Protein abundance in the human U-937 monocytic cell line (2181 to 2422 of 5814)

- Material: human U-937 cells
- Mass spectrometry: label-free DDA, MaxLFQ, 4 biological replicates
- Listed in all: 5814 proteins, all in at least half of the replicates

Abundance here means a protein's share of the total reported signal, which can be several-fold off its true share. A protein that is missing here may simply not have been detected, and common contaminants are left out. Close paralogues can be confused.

{"rank": 2181, "gene": "DHX38", "accession": "Q92620", "share (ppm)": 58, "found in": "4/4"}
{"rank": 2182, "gene": "PBRM1", "accession": "Q86U86", "share (ppm)": 58, "found in": "4/4"}
{"rank": 2183, "gene": "ZC3H18", "accession": "Q86VM9", "share (ppm)": 58, "found in": "4/4"}
{"rank": 2184, "gene": "GRIPAP1", "accession": "Q4V328", "share (ppm)": 58, "found in": "4/4"}
{"rank": 2185, "gene": "DNASE2", "accession": "O00115", "share (ppm)": 57, "found in": "4/4"}
{"rank": 2186, "gene": "UTP6", "accession": "Q9NYH9", "share (ppm)": 57, "found in": "4/4"}
{"rank": 2187, "gene": "RPRD1B", "accession": "Q9NQG5", "share (ppm)": 57, "found in": "4/4"}
{"rank": 2188, "gene": "TBL2", "accession": "Q9Y4P3", "share (ppm)": 57, "found in": "4/4"}
{"rank": 2189, "gene": "MAP2K3", "accession": "P46734", "share (ppm)": 57, "found in": "4/4"}
{"rank": 2190, "gene": "STIM1", "accession": "Q13586", "share (ppm)": 57, "found in": "4/4"}
{"rank": 2191, "gene": "FIP1L1", "accession": "Q6UN15", "share (ppm)": 57, "found in": "4/4"}
{"rank": 2192, "gene": "RAD18", "accession": "Q9NS91", "share (ppm)": 57, "found in": "4/4"}
{"rank": 2193, "gene": "TRNT1", "accession": "Q96Q11", "share (ppm)": 57, "found in": "4/4"}
{"rank": 2194, "gene": "SMAP", "accession": "O00193", "share (ppm)": 57, "found in": "4/4"}
{"rank": 2195, "gene": "PLP2", "accession": "Q04941", "share (ppm)": 57, "found in": "4/4"}
{"rank": 2196, "gene": "FAF2", "accession": "Q96CS3", "share (ppm)": 57, "found in": "4/4"}
{"rank": 2197, "gene": "POLE3", "accession": "Q9NRF9", "share (ppm)": 57, "found in": "4/4"}
{"rank": 2198, "gene": "PSPH", "accession": "P78330", "share (ppm)": 57, "found in": "4/4"}
{"rank": 2199, "gene": "MRPS27", "accession": "Q92552", "share (ppm)": 57, "found in": "4/4"}
{"rank": 2200, "gene": "PPP1CC", "accession": "P36873", "share (ppm)": 57, "found in": "4/4"}
{"rank": 2201, "gene": "NDE1", "accession": "Q9NXR1", "share (ppm)": 57, "found in": "4/4"}
{"rank": 2202, "gene": "ASH2L", "accession": "Q9UBL3", "share (ppm)": 57, "found in": "4/4"}
{"rank": 2203, "gene": "RFTN1", "accession": "Q14699", "share (ppm)": 57, "found in": "4/4"}
{"rank": 2204, "gene": "ZNF598", "accession": "Q86UK7", "share (ppm)": 56, "found in": "4/4"}
{"rank": 2205, "gene": "TRMT1L", "accession": "Q7Z2T5", "share (ppm)": 56, "found in": "4/4"}
{"rank": 2206, "gene": "PPAN", "accession": "Q9NQ55", "share (ppm)": 56, "found in": "4/4"}
{"rank": 2207, "gene": "WDR5", "accession": "P61964", "share (ppm)": 56, "found in": "4/4"}
{"rank": 2208, "gene": "RIOX2", "accession": "Q8IUF8", "share (ppm)": 56, "found in": "4/4"}
{"rank": 2209, "gene": "MAGT1", "accession": "Q9H0U3", "share (ppm)": 56, "found in": "4/4"}
{"rank": 2210, "gene": "MRPS23", "accession": "Q9Y3D9", "share (ppm)": 56, "found in": "4/4"}
{"rank": 2211, "gene": "INTS13", "accession": "Q9NVM9", "share (ppm)": 56, "found in": "4/4"}
{"rank": 2212, "gene": "GABPA", "accession": "Q06546", "share (ppm)": 56, "found in": "4/4"}
{"rank": 2213, "gene": "AK6", "accession": "Q9Y3D8", "share (ppm)": 56, "found in": "4/4"}
{"rank": 2214, "gene": "SDAD1", "accession": "Q9NVU7", "share (ppm)": 56, "found in": "4/4"}
{"rank": 2215, "gene": "CSTF2T", "accession": "Q9H0L4", "share (ppm)": 55, "found in": "4/4"}
{"rank": 2216, "gene": "MTA1", "accession": "Q13330", "share (ppm)": 55, "found in": "4/4"}
{"rank": 2217, "gene": "GM2A", "accession": "P17900", "share (ppm)": 55, "found in": "4/4"}
{"rank": 2218, "gene": "THUMPD1", "accession": "Q9NXG2", "share (ppm)": 55, "found in": "4/4"}
{"rank": 2219, "gene": "SCCPDH", "accession": "Q8NBX0", "share (ppm)": 55, "found in": "4/4"}
{"rank": 2220, "gene": "ATP6AP2", "accession": "O75787", "share (ppm)": 55, "found in": "4/4"}
{"rank": 2221, "gene": "SKAP2", "accession": "O75563", "share (ppm)": 55, "found in": "4/4"}
{"rank": 2222, "gene": "LSM3", "accession": "P62310", "share (ppm)": 55, "found in": "4/4"}
{"rank": 2223, "gene": "SHMT1", "accession": "P34896", "share (ppm)": 55, "found in": "4/4"}
{"rank": 2224, "gene": "PRIM1", "accession": "P49642", "share (ppm)": 55, "found in": "4/4"}
{"rank": 2225, "gene": "COA7", "accession": "Q96BR5", "share (ppm)": 55, "found in": "4/4"}
{"rank": 2226, "gene": "NCSTN", "accession": "Q92542", "share (ppm)": 55, "found in": "4/4"}
{"rank": 2227, "gene": "KIF22", "accession": "Q14807", "share (ppm)": 55, "found in": "4/4"}
{"rank": 2228, "gene": "PITHD1", "accession": "Q9GZP4", "share (ppm)": 55, "found in": "4/4"}
{"rank": 2229, "gene": "PTPN12", "accession": "Q05209", "share (ppm)": 55, "found in": "4/4"}
{"rank": 2230, "gene": "ZEB2", "accession": "O60315", "share (ppm)": 55, "found in": "4/4"}
{"rank": 2231, "gene": "AAAS", "accession": "Q9NRG9", "share (ppm)": 55, "found in": "4/4"}
{"rank": 2232, "gene": "WDR33", "accession": "Q9C0J8", "share (ppm)": 55, "found in": "4/4"}
{"rank": 2233, "gene": "RBM34", "accession": "P42696", "share (ppm)": 54, "found in": "4/4"}
{"rank": 2234, "gene": "DHX36", "accession": "Q9H2U1", "share (ppm)": 54, "found in": "4/4"}
{"rank": 2235, "gene": "STEAP3", "accession": "Q658P3", "share (ppm)": 54, "found in": "4/4"}
{"rank": 2236, "gene": "TAPBP", "accession": "O15533", "share (ppm)": 54, "found in": "4/4"}
{"rank": 2237, "gene": "AMPD2", "accession": "Q01433", "share (ppm)": 54, "found in": "4/4"}
{"rank": 2238, "gene": "PRPSAP2", "accession": "O60256", "share (ppm)": 54, "found in": "4/4"}
{"rank": 2239, "gene": "PARN", "accession": "O95453", "share (ppm)": 54, "found in": "4/4"}
{"rank": 2240, "gene": "LSM12", "accession": "Q3MHD2", "share (ppm)": 54, "found in": "4/4"}
{"rank": 2241, "gene": "MSRA", "accession": "Q9UJ68", "share (ppm)": 54, "found in": "4/4"}
{"rank": 2242, "gene": "NIP7", "accession": "Q9Y221", "share (ppm)": 54, "found in": "4/4"}
{"rank": 2243, "gene": "DDX41", "accession": "Q9UJV9", "share (ppm)": 54, "found in": "4/4"}
{"rank": 2244, "gene": "PAPOLA", "accession": "P51003", "share (ppm)": 54, "found in": "4/4"}
{"rank": 2245, "gene": "PREB", "accession": "Q9HCU5", "share (ppm)": 54, "found in": "4/4"}
{"rank": 2246, "gene": "TYMP", "accession": "P19971", "share (ppm)": 54, "found in": "4/4"}
{"rank": 2247, "gene": "STK24", "accession": "Q9Y6E0", "share (ppm)": 54, "found in": "4/4"}
{"rank": 2248, "gene": "ARHGEF18", "accession": "Q6ZSZ5", "share (ppm)": 54, "found in": "4/4"}
{"rank": 2249, "gene": "PGP", "accession": "A6NDG6", "share (ppm)": 54, "found in": "4/4"}
{"rank": 2250, "gene": "GNPAT", "accession": "O15228", "share (ppm)": 54, "found in": "4/4"}
{"rank": 2251, "gene": "ACAA1", "accession": "P09110", "share (ppm)": 54, "found in": "4/4"}
{"rank": 2252, "gene": "EFL1", "accession": "Q7Z2Z2", "share (ppm)": 54, "found in": "4/4"}
{"rank": 2253, "gene": "METTL13", "accession": "Q8N6R0", "share (ppm)": 54, "found in": "4/4"}
{"rank": 2254, "gene": "CDKN2AIP", "accession": "Q9NXV6", "share (ppm)": 54, "found in": "4/4"}
{"rank": 2255, "gene": "LYN", "accession": "P07948", "share (ppm)": 54, "found in": "4/4"}
{"rank": 2256, "gene": "RNF126", "accession": "Q9BV68", "share (ppm)": 54, "found in": "4/4"}
{"rank": 2257, "gene": "STUB1", "accession": "Q9UNE7", "share (ppm)": 54, "found in": "4/4"}
{"rank": 2258, "gene": "GLRX", "accession": "P35754", "share (ppm)": 54, "found in": "4/4"}
{"rank": 2259, "gene": "NDUFS6", "accession": "O75380", "share (ppm)": 54, "found in": "4/4"}
{"rank": 2260, "gene": "ARID3A", "accession": "Q99856", "share (ppm)": 54, "found in": "4/4"}
{"rank": 2261, "gene": "TFIP11", "accession": "Q9UBB9", "share (ppm)": 54, "found in": "4/4"}
{"rank": 2262, "gene": "RALA", "accession": "P11233", "share (ppm)": 54, "found in": "4/4"}
{"rank": 2263, "gene": "MSTO1", "accession": "Q9BUK6", "share (ppm)": 54, "found in": "4/4"}
{"rank": 2264, "gene": "CTCF", "accession": "P49711", "share (ppm)": 53, "found in": "4/4"}
{"rank": 2265, "gene": "OXA1L", "accession": "Q15070", "share (ppm)": 53, "found in": "4/4"}
{"rank": 2266, "gene": "HOMER3", "accession": "Q9NSC5", "share (ppm)": 53, "found in": "4/4"}
{"rank": 2267, "gene": "MRPL38", "accession": "Q96DV4", "share (ppm)": 53, "found in": "4/4"}
{"rank": 2268, "gene": "UBR7", "accession": "Q8N806", "share (ppm)": 53, "found in": "4/4"}
{"rank": 2269, "gene": "VTA1", "accession": "Q9NP79", "share (ppm)": 53, "found in": "4/4"}
{"rank": 2270, "gene": "EXOSC4", "accession": "Q9NPD3", "share (ppm)": 53, "found in": "4/4"}
{"rank": 2271, "gene": "MCCC2", "accession": "Q9HCC0", "share (ppm)": 53, "found in": "4/4"}
{"rank": 2272, "gene": "WNK1", "accession": "Q9H4A3", "share (ppm)": 53, "found in": "4/4"}
{"rank": 2273, "gene": "PLCB2", "accession": "Q00722", "share (ppm)": 53, "found in": "4/4"}
{"rank": 2274, "gene": "SCAF11", "accession": "Q99590", "share (ppm)": 53, "found in": "4/4"}
{"rank": 2275, "gene": "RETN", "accession": "Q9HD89", "share (ppm)": 53, "found in": "4/4"}
{"rank": 2276, "gene": "MLH1", "accession": "P40692", "share (ppm)": 53, "found in": "4/4"}
{"rank": 2277, "gene": "ELP2", "accession": "Q6IA86", "share (ppm)": 53, "found in": "4/4"}
{"rank": 2278, "gene": "FNTA", "accession": "P49354", "share (ppm)": 53, "found in": "4/4"}
{"rank": 2279, "gene": "DPP9", "accession": "Q86TI2", "share (ppm)": 53, "found in": "4/4"}
{"rank": 2280, "gene": "CHID1", "accession": "Q9BWS9", "share (ppm)": 53, "found in": "4/4"}
{"rank": 2281, "gene": "UGDH", "accession": "O60701", "share (ppm)": 53, "found in": "4/4"}
{"rank": 2282, "gene": "OXCT1", "accession": "P55809", "share (ppm)": 53, "found in": "4/4"}
{"rank": 2283, "gene": "CYP51A1", "accession": "Q16850", "share (ppm)": 53, "found in": "4/4"}
{"rank": 2284, "gene": "IPO11", "accession": "Q9UI26", "share (ppm)": 53, "found in": "4/4"}
{"rank": 2285, "gene": "LSM6", "accession": "P62312", "share (ppm)": 53, "found in": "4/4"}
{"rank": 2286, "gene": "MRPS2", "accession": "Q9Y399", "share (ppm)": 53, "found in": "4/4"}
{"rank": 2287, "gene": "NDUFA13", "accession": "Q9P0J0", "share (ppm)": 53, "found in": "4/4"}
{"rank": 2288, "gene": "WASHC2A", "accession": "Q641Q2", "share (ppm)": 53, "found in": "4/4"}
{"rank": 2289, "gene": "FTO", "accession": "Q9C0B1", "share (ppm)": 53, "found in": "4/4"}
{"rank": 2290, "gene": "PICALM", "accession": "Q13492", "share (ppm)": 52, "found in": "4/4"}
{"rank": 2291, "gene": "PSMG2", "accession": "Q969U7", "share (ppm)": 52, "found in": "4/4"}
{"rank": 2292, "gene": "MYO9B", "accession": "Q13459", "share (ppm)": 52, "found in": "4/4"}
{"rank": 2293, "gene": "SPC24", "accession": "Q8NBT2", "share (ppm)": 52, "found in": "4/4"}
{"rank": 2294, "gene": "TARS2", "accession": "Q9BW92", "share (ppm)": 52, "found in": "4/4"}
{"rank": 2295, "gene": "TRIP13", "accession": "Q15645", "share (ppm)": 52, "found in": "4/4"}
{"rank": 2296, "gene": "FAM98A", "accession": "Q8NCA5", "share (ppm)": 52, "found in": "4/4"}
{"rank": 2297, "gene": "SSU72", "accession": "Q9NP77", "share (ppm)": 52, "found in": "4/4"}
{"rank": 2298, "gene": "NCDN", "accession": "Q9UBB6", "share (ppm)": 52, "found in": "4/4"}
{"rank": 2299, "gene": "DNAJB6", "accession": "O75190", "share (ppm)": 52, "found in": "4/4"}
{"rank": 2300, "gene": "UBAP2", "accession": "Q5T6F2", "share (ppm)": 52, "found in": "4/4"}
{"rank": 2301, "gene": "THOC6", "accession": "Q86W42", "share (ppm)": 52, "found in": "4/4"}
{"rank": 2302, "gene": "GOPC", "accession": "Q9HD26", "share (ppm)": 52, "found in": "4/4"}
{"rank": 2303, "gene": "FAM162A", "accession": "Q96A26", "share (ppm)": 52, "found in": "4/4"}
{"rank": 2304, "gene": "PQBP1", "accession": "O60828", "share (ppm)": 52, "found in": "4/4"}
{"rank": 2305, "gene": "SEL1L", "accession": "Q9UBV2", "share (ppm)": 52, "found in": "4/4"}
{"rank": 2306, "gene": "TFB2M", "accession": "Q9H5Q4", "share (ppm)": 52, "found in": "4/4"}
{"rank": 2307, "gene": "ANKRD27", "accession": "Q96NW4", "share (ppm)": 52, "found in": "4/4"}
{"rank": 2308, "gene": "RAB11FIP1", "accession": "Q6WKZ4", "share (ppm)": 52, "found in": "4/4"}
{"rank": 2309, "gene": "DIABLO", "accession": "Q9NR28", "share (ppm)": 51, "found in": "4/4"}
{"rank": 2310, "gene": "FAM136A", "accession": "Q96C01", "share (ppm)": 51, "found in": "4/4"}
{"rank": 2311, "gene": "BROX", "accession": "Q5VW32", "share (ppm)": 51, "found in": "4/4"}
{"rank": 2312, "gene": "ICAM1", "accession": "P05362", "share (ppm)": 51, "found in": "4/4"}
{"rank": 2313, "gene": "CERT1", "accession": "Q9Y5P4", "share (ppm)": 51, "found in": "4/4"}
{"rank": 2314, "gene": "MTOR", "accession": "P42345", "share (ppm)": 51, "found in": "4/4"}
{"rank": 2315, "gene": "ABHD10", "accession": "Q9NUJ1", "share (ppm)": 51, "found in": "4/4"}
{"rank": 2316, "gene": "ECI1", "accession": "P42126", "share (ppm)": 51, "found in": "4/4"}
{"rank": 2317, "gene": "PPIL4", "accession": "Q8WUA2", "share (ppm)": 51, "found in": "4/4"}
{"rank": 2318, "gene": "INTS1", "accession": "Q8N201", "share (ppm)": 51, "found in": "4/4"}
{"rank": 2319, "gene": "ENOPH1", "accession": "Q9UHY7", "share (ppm)": 51, "found in": "4/4"}
{"rank": 2320, "gene": "TOR1AIP2", "accession": "Q8NFQ8", "share (ppm)": 51, "found in": "4/4"}
{"rank": 2321, "gene": "PDIA5", "accession": "Q14554", "share (ppm)": 51, "found in": "4/4"}
{"rank": 2322, "gene": "STAM", "accession": "Q92783", "share (ppm)": 51, "found in": "4/4"}
{"rank": 2323, "gene": "DAP3", "accession": "P51398", "share (ppm)": 51, "found in": "4/4"}
{"rank": 2324, "gene": "SEC11A", "accession": "P67812", "share (ppm)": 51, "found in": "4/4"}
{"rank": 2325, "gene": "ATRIP", "accession": "Q8WXE1", "share (ppm)": 51, "found in": "4/4"}
{"rank": 2326, "gene": "OBI1", "accession": "Q5W0B1", "share (ppm)": 51, "found in": "4/4"}
{"rank": 2327, "gene": "KMT2C", "accession": "Q8NEZ4", "share (ppm)": 51, "found in": "4/4"}
{"rank": 2328, "gene": "ADD1", "accession": "P35611", "share (ppm)": 51, "found in": "4/4"}
{"rank": 2329, "gene": "UPF2", "accession": "Q9HAU5", "share (ppm)": 51, "found in": "4/4"}
{"rank": 2330, "gene": "ZNF512", "accession": "Q96ME7", "share (ppm)": 51, "found in": "4/4"}
{"rank": 2331, "gene": "KRR1", "accession": "Q13601", "share (ppm)": 51, "found in": "4/4"}
{"rank": 2332, "gene": "DCAF7", "accession": "P61962", "share (ppm)": 51, "found in": "4/4"}
{"rank": 2333, "gene": "PLK1", "accession": "P53350", "share (ppm)": 51, "found in": "4/4"}
{"rank": 2334, "gene": "RBM6", "accession": "P78332", "share (ppm)": 51, "found in": "4/4"}
{"rank": 2335, "gene": "ABI1", "accession": "Q8IZP0", "share (ppm)": 50, "found in": "4/4"}
{"rank": 2336, "gene": "PPP4C", "accession": "P60510", "share (ppm)": 50, "found in": "4/4"}
{"rank": 2337, "gene": "CPVL", "accession": "Q9H3G5", "share (ppm)": 50, "found in": "4/4"}
{"rank": 2338, "gene": "UBXN4", "accession": "Q92575", "share (ppm)": 50, "found in": "4/4"}
{"rank": 2339, "gene": "ANAPC7", "accession": "Q9UJX3", "share (ppm)": 50, "found in": "4/4"}
{"rank": 2340, "gene": "MIPEP", "accession": "Q99797", "share (ppm)": 50, "found in": "4/4"}
{"rank": 2341, "gene": "PPP4R3A", "accession": "Q6IN85", "share (ppm)": 50, "found in": "4/4"}
{"rank": 2342, "gene": "PTPN2", "accession": "P17706", "share (ppm)": 50, "found in": "4/4"}
{"rank": 2343, "gene": "DENR", "accession": "O43583", "share (ppm)": 50, "found in": "4/4"}
{"rank": 2344, "gene": "MAIP1", "accession": "Q8WWC4", "share (ppm)": 50, "found in": "4/4"}
{"rank": 2345, "gene": "PRKACB", "accession": "P22694", "share (ppm)": 50, "found in": "4/4"}
{"rank": 2346, "gene": "DHX29", "accession": "Q7Z478", "share (ppm)": 50, "found in": "4/4"}
{"rank": 2347, "gene": "AAMP", "accession": "Q13685", "share (ppm)": 50, "found in": "4/4"}
{"rank": 2348, "gene": "GCLC", "accession": "P48506", "share (ppm)": 50, "found in": "4/4"}
{"rank": 2349, "gene": "PTPN23", "accession": "Q9H3S7", "share (ppm)": 50, "found in": "4/4"}
{"rank": 2350, "gene": "TERF2IP", "accession": "Q9NYB0", "share (ppm)": 50, "found in": "4/4"}
{"rank": 2351, "gene": "SLC25A1", "accession": "P53007", "share (ppm)": 50, "found in": "4/4"}
{"rank": 2352, "gene": "OGFOD1", "accession": "Q8N543", "share (ppm)": 50, "found in": "4/4"}
{"rank": 2353, "gene": "ARL3", "accession": "P36405", "share (ppm)": 50, "found in": "4/4"}
{"rank": 2354, "gene": "SLC2A1", "accession": "P11166", "share (ppm)": 50, "found in": "4/4"}
{"rank": 2355, "gene": "UBE2T", "accession": "Q9NPD8", "share (ppm)": 50, "found in": "4/4"}
{"rank": 2356, "gene": "MRPL19", "accession": "P49406", "share (ppm)": 50, "found in": "4/4"}
{"rank": 2357, "gene": "PRMT3", "accession": "O60678", "share (ppm)": 50, "found in": "4/4"}
{"rank": 2358, "gene": "APPL1", "accession": "Q9UKG1", "share (ppm)": 50, "found in": "4/4"}
{"rank": 2359, "gene": "DHCR7", "accession": "Q9UBM7", "share (ppm)": 50, "found in": "4/4"}
{"rank": 2360, "gene": "RAB18", "accession": "Q9NP72", "share (ppm)": 50, "found in": "4/4"}
{"rank": 2361, "gene": "CHD2", "accession": "O14647", "share (ppm)": 50, "found in": "3/4"}
{"rank": 2362, "gene": "VAPB", "accession": "O95292", "share (ppm)": 50, "found in": "4/4"}
{"rank": 2363, "gene": "SKIC3", "accession": "Q6PGP7", "share (ppm)": 49, "found in": "4/4"}
{"rank": 2364, "gene": "ITGAL", "accession": "P20701", "share (ppm)": 49, "found in": "4/4"}
{"rank": 2365, "gene": "CD47", "accession": "Q08722", "share (ppm)": 49, "found in": "4/4"}
{"rank": 2366, "gene": "IKBKG", "accession": "Q9Y6K9", "share (ppm)": 49, "found in": "4/4"}
{"rank": 2367, "gene": "TRAPPC3", "accession": "O43617", "share (ppm)": 49, "found in": "4/4"}
{"rank": 2368, "gene": "MORC3", "accession": "Q14149", "share (ppm)": 49, "found in": "4/4"}
{"rank": 2369, "gene": "MAP7D1", "accession": "Q3KQU3", "share (ppm)": 49, "found in": "4/4"}
{"rank": 2370, "gene": "WDR46", "accession": "O15213", "share (ppm)": 49, "found in": "4/4"}
{"rank": 2371, "gene": "PRPF38B", "accession": "Q5VTL8", "share (ppm)": 49, "found in": "4/4"}
{"rank": 2372, "gene": "TONSL", "accession": "Q96HA7", "share (ppm)": 49, "found in": "4/4"}
{"rank": 2373, "gene": "GOLIM4", "accession": "O00461", "share (ppm)": 49, "found in": "4/4"}
{"rank": 2374, "gene": "POLR2C", "accession": "P19387", "share (ppm)": 49, "found in": "4/4"}
{"rank": 2375, "gene": "H1-0", "accession": "P07305", "share (ppm)": 49, "found in": "4/4"}
{"rank": 2376, "gene": "RABEP1", "accession": "Q15276", "share (ppm)": 49, "found in": "4/4"}
{"rank": 2377, "gene": "SMARCB1", "accession": "Q12824", "share (ppm)": 49, "found in": "4/4"}
{"rank": 2378, "gene": "ATOX1", "accession": "O00244", "share (ppm)": 49, "found in": "4/4"}
{"rank": 2379, "gene": "ADPRS", "accession": "Q9NX46", "share (ppm)": 49, "found in": "4/4"}
{"rank": 2380, "gene": "PEX14", "accession": "O75381", "share (ppm)": 49, "found in": "4/4"}
{"rank": 2381, "gene": "NCF4", "accession": "Q15080", "share (ppm)": 49, "found in": "4/4"}
{"rank": 2382, "gene": "PNPO", "accession": "Q9NVS9", "share (ppm)": 49, "found in": "4/4"}
{"rank": 2383, "gene": "SCAMP1", "accession": "O15126", "share (ppm)": 49, "found in": "4/4"}
{"rank": 2384, "gene": "ENG", "accession": "P17813", "share (ppm)": 48, "found in": "4/4"}
{"rank": 2385, "gene": "RRAGC", "accession": "Q9HB90", "share (ppm)": 48, "found in": "4/4"}
{"rank": 2386, "gene": "CCDC25", "accession": "Q86WR0", "share (ppm)": 48, "found in": "4/4"}
{"rank": 2387, "gene": "MRPL39", "accession": "Q9NYK5", "share (ppm)": 48, "found in": "4/4"}
{"rank": 2388, "gene": "IWS1", "accession": "Q96ST2", "share (ppm)": 48, "found in": "4/4"}
{"rank": 2389, "gene": "LMO7", "accession": "Q8WWI1", "share (ppm)": 48, "found in": "4/4"}
{"rank": 2390, "gene": "CCDC88A", "accession": "Q3V6T2", "share (ppm)": 48, "found in": "4/4"}
{"rank": 2391, "gene": "SELENOH", "accession": "Q8IZQ5", "share (ppm)": 48, "found in": "4/4"}
{"rank": 2392, "gene": "GIT1", "accession": "Q9Y2X7", "share (ppm)": 48, "found in": "4/4"}
{"rank": 2393, "gene": "ECI2", "accession": "O75521", "share (ppm)": 48, "found in": "4/4"}
{"rank": 2394, "gene": "RPRD1A", "accession": "Q96P16", "share (ppm)": 48, "found in": "4/4"}
{"rank": 2395, "gene": "SRGAP2", "accession": "O75044", "share (ppm)": 48, "found in": "4/4"}
{"rank": 2396, "gene": "KRI1", "accession": "Q8N9T8", "share (ppm)": 48, "found in": "4/4"}
{"rank": 2397, "gene": "ARHGAP30", "accession": "Q7Z6I6", "share (ppm)": 48, "found in": "4/4"}
{"rank": 2398, "gene": "LEO1", "accession": "Q8WVC0", "share (ppm)": 48, "found in": "4/4"}
{"rank": 2399, "gene": "ALOX5AP", "accession": "P20292", "share (ppm)": 48, "found in": "4/4"}
{"rank": 2400, "gene": "XPO4", "accession": "Q9C0E2", "share (ppm)": 48, "found in": "4/4"}
{"rank": 2401, "gene": "VPS16", "accession": "Q9H269", "share (ppm)": 48, "found in": "4/4"}
{"rank": 2402, "gene": "MPG", "accession": "P29372", "share (ppm)": 48, "found in": "4/4"}
{"rank": 2403, "gene": "DDX52", "accession": "Q9Y2R4", "share (ppm)": 48, "found in": "4/4"}
{"rank": 2404, "gene": "NIPSNAP3A", "accession": "Q9UFN0", "share (ppm)": 48, "found in": "4/4"}
{"rank": 2405, "gene": "SBNO1", "accession": "A3KN83", "share (ppm)": 48, "found in": "4/4"}
{"rank": 2406, "gene": "COPG2", "accession": "Q9UBF2", "share (ppm)": 48, "found in": "4/4"}
{"rank": 2407, "gene": "RCN1", "accession": "Q15293", "share (ppm)": 47, "found in": "4/4"}
{"rank": 2408, "gene": "STXBP3", "accession": "O00186", "share (ppm)": 47, "found in": "4/4"}
{"rank": 2409, "gene": "MRPL13", "accession": "Q9BYD1", "share (ppm)": 47, "found in": "4/4"}
{"rank": 2410, "gene": "SKIC2", "accession": "Q15477", "share (ppm)": 47, "found in": "4/4"}
{"rank": 2411, "gene": "LSM2", "accession": "Q9Y333", "share (ppm)": 47, "found in": "4/4"}
{"rank": 2412, "gene": "NELFB", "accession": "Q8WX92", "share (ppm)": 47, "found in": "4/4"}
{"rank": 2413, "gene": "KBTBD11", "accession": "O94819", "share (ppm)": 47, "found in": "4/4"}
{"rank": 2414, "gene": "RPE", "accession": "Q96AT9", "share (ppm)": 47, "found in": "4/4"}
{"rank": 2415, "gene": "DIMT1", "accession": "Q9UNQ2", "share (ppm)": 47, "found in": "4/4"}
{"rank": 2416, "gene": "ASCC3", "accession": "Q8N3C0", "share (ppm)": 47, "found in": "4/4"}
{"rank": 2417, "gene": "SEPHS1", "accession": "P49903", "share (ppm)": 47, "found in": "4/4"}
{"rank": 2418, "gene": "NADK2", "accession": "Q4G0N4", "share (ppm)": 47, "found in": "4/4"}
{"rank": 2419, "gene": "PAIP1", "accession": "Q9H074", "share (ppm)": 47, "found in": "4/4"}
{"rank": 2420, "gene": "COPS7B", "accession": "Q9H9Q2", "share (ppm)": 47, "found in": "4/4"}
{"rank": 2421, "gene": "MICOS13", "accession": "Q5XKP0", "share (ppm)": 47, "found in": "4/4"}
{"rank": 2422, "gene": "FAM114A2", "accession": "Q9NRY5", "share (ppm)": 47, "found in": "4/4"}